Polar metabolites in human liver with non-alcoholic steatohepatitis

Liver tissue from patients with non-alcoholic steatohepatitis (NASH), the inflammatory form of fatty liver disease, was homogenized in cold methanol and separated into polar and lipid phases. The polar phase was measured by liquid chromatography–mass spectrometry against a targeted panel of amino acids, sugar phosphates, organic acids and small nitrogen compounds. The study used these samples as the disease reference for engineered fatty liver tissue made with SIRT1-knockdown stem-cell-derived hepatocytes; SIRT1 is an NAD-dependent deacetylase that restrains fat synthesis in hepatocytes.

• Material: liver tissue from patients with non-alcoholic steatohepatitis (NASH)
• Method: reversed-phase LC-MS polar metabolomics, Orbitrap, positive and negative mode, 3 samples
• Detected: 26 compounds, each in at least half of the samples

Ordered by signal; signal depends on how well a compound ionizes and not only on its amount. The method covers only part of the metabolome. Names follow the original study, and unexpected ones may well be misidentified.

| rank | name | detected in |
| --- | --- | --- |
| 1 | Leucine | 3/3 |
| 2 | Lactic acid | 3/3 |
| 3 | Adenosine | 3/3 |
| 4 | Tryptophan | 3/3 |
| 5 | Valine | 3/3 |
| 6 | Histidine | 3/3 |
| 7 | Glutamic acid | 3/3 |
| 8 | Glucose 6-phosphate | 3/3 |
| 9 | CAR 2:0 | 3/3 |
| 10 | Fumaric acid | 3/3 |
| 11 | Hexose | 3/3 |
| 12 | Tyrosine | 3/3 |
| 13 | Aspartic acid | 3/3 |
| 14 | Ornithine | 3/3 |
| 15 | Alanine | 3/3 |
| 16 | Itaconic acid | 3/3 |
| 17 | Creatinine | 3/3 |
| 18 | cis-Aconitic acid | 3/3 |
| 19 | Pyruvic acid | 3/3 |
| 20 | Glutamine | 3/3 |
| 21 | Methionine | 2/3 |
| 22 | Arginine | 3/3 |
| 23 | Serine | 3/3 |
| 24 | Succinic acid | 3/3 |
| 25 | 2-Oxoglutaric acid | 3/3 |
| 26 | Fructose 1,6-bisphosphate | 3/3 |

Branched-chain and aromatic amino acids (leucine, valine, tryptophan), lactic acid and adenosine carry the strongest signals, with glycolytic and TCA-cycle intermediates further down. Signal strength depends on how well each compound ionizes, so the order does not reflect relative concentration.